== BP1364 (Amino-acid ABC transporter, periplasmic amino acid-binding protein), Bordetella pertussis ==

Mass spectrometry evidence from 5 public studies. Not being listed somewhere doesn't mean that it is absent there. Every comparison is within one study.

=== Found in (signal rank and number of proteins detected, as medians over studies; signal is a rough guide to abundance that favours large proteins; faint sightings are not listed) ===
- cultured cells — #150 of 1500 (4 studies, 45 to 220)

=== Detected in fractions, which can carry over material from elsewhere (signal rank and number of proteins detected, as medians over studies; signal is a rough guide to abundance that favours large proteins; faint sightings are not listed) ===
- cultured cells, culture medium — #37 of 710 (1 study)

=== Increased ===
- 18 h 45 min vs 12 h of batch culture [Bordetella pertussis Tohama I cells from batch bioreactor cultures in chemically defined Stainer-Scholte-derived medium]: 2.9x (n=3)